# Compounds identified in urine of healthy adults given CYP phenotyping probe drugs

Urine was collected from healthy adult volunteers before and after they took drugs used to measure the activity of cytochrome P450 (CYP) enzymes, which carry out much of drug metabolism in the liver. Samples were profiled by untargeted liquid chromatography–tandem mass spectrometry, and compounds were named by matching fragment spectra to reference libraries. All time points are pooled.

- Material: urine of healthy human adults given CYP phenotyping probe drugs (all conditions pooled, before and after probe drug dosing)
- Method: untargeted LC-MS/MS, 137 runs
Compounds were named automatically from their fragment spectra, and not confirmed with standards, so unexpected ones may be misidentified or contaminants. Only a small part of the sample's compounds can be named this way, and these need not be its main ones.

| Compound | Runs found in |
| --- | --- |
| Phenylacetylglutamine | 92/137 |
| Tyrosine | 86/137 |
| N6-Succinyladenosine | 27/137 |
| Tryptophan | 14/137 |
| Pseudouridine | 13/137 |
| N6-Threonylcarbamoyladenosine | 11/137 |
| Omeprazole sulfide 5-carboxylic acid | 9/137 |
| Phenylalanine | 7/137 |

Phenylacetylglutamine, a gut-microbial product of phenylalanine conjugated in the liver, is a characteristic urinary metabolite, and pseudouridine and N6-threonylcarbamoyladenosine are modified nucleosides excreted when RNA is broken down. Omeprazole sulfide 5-carboxylic acid is a downstream metabolite of omeprazole, a drug commonly used as a probe for CYP2C19 activity.